# DHX40, DEAH-box helicase 40, Chlorocebus sabaeus

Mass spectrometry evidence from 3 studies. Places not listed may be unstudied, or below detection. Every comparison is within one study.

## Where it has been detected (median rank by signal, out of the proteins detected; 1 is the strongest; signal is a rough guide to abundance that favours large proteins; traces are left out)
• COS-7 cells: no. 3300 of 7900 (1 study)
• Vero E6 cells: no. 3100 of 5100 (2 studies, 2700 to 3400)
• Vero E6 cells (Chlorocebus sabaeus with Severe acute respiratory syndrome coronavirus 2): no. 3400 of 5200 (2 studies, 2900 to 3800)